## cct-7 T-complex protein 1 subunit eta, Caenorhabditis elegans

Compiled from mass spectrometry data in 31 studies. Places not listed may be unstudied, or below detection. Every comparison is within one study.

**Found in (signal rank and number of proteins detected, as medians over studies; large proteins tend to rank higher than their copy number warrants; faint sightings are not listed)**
- whole animal; #210 of 4700 (4 studies, 110 to 250)
- embryo; #150 of 1900 (1 study)
- larva; #240 of 3300 (1 study)
- whole body; #260 of 3300 (8 studies, middle half 190 to 340)
- dauer larva; #260 of 3100 (1 study)
- gonad; #230 of 2500 (1 study)
- young adult; #260 of 3000 (4 studies, 110 to 430)
- L4 larva; #210 of 1700 (1 study)
- whole worm; #210 of 1400 (1 study)
- whole organism; #370 of 4100 (6 studies, 230 to 440)
- adult worm; #340 of 2100 (1 study)
- germline; #260 of 720 (1 study)
- intestine; #610 of 2100 (1 study)

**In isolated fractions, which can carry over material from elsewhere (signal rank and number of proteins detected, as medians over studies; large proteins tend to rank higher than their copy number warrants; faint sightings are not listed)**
- whole-animal lysate, insoluble fraction; #140 of 2700 (1 study)
- whole animal, insoluble fraction; #260 of 3900 (1 study)
- whole-animal lysate, soluble fraction; #290 of 4000 (1 study)
- whole animal, polysomes; #430 of 2900 (1 study)

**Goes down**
- single whole adult Caenorhabditis elegans worms; adult day 10 vs adult day 1: 1.8-fold (n=10)
- single whole adult Caenorhabditis elegans worms; adult day 5 vs adult day 1: 1.9-fold (n=11)
- whole adult C. elegans worms; daf-2(e1370) vs wild type, both at day 15 of adulthood: 1.5-fold (n=4)

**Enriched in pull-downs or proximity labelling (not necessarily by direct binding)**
- immunoprecipitates from wild-type Caenorhabditis elegans at day 5 of adulthood; anti-Lys48-linked polyubiquitin IP vs anti-FLAG control IP: 4.2-fold (n=3)

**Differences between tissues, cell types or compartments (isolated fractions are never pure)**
- Caenorhabditis elegans; gonad vs intestine, single-worm tissue: 2.9-fold higher (n=6)
- Caenorhabditis elegans; gonad vs intestine, tissue pooled from five worms: 2.8-fold higher (n=4)
- Caenorhabditis elegans; gonad vs intestine: 4.4-fold higher (n=3)